## BT_2118, Transporter, AcrB/D/F family, Bacteroides thetaiotaomicron [Q8A5W8]

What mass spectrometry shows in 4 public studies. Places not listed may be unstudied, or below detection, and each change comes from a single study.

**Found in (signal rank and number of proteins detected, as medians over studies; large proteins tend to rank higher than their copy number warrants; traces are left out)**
- cultured cells (Bacteroides thetaiotaomicron with Agathobacter rectalis)	#1100 of 2000 (1 study)
- cultured cells	#1100 of 1700 (2 studies, 1000 to 1200)

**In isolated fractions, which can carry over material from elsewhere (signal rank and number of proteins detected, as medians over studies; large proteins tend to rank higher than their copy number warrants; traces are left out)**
- cultured cells, membranes	#780 of 3200 (1 study)

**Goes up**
- mucin vs glucose as sole carbon source, in Bacteroides thetaiotaomicron VPI-5482 cultures in minimal medium: quantified only in Mucin (n=3)
- soy protein vs glucose as sole carbon source, in Bacteroides thetaiotaomicron VPI-5482 cultures in minimal medium: quantified only in Soy protein (n=3)
- yeast protein vs glucose as sole carbon source, in Bacteroides thetaiotaomicron VPI-5482 cultures in minimal medium: quantified only in Yeast protein (n=3)

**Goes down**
- egg-white protein vs yeast protein as sole carbon source, in Bacteroides thetaiotaomicron VPI-5482 cultures in minimal medium: 7x (n=4)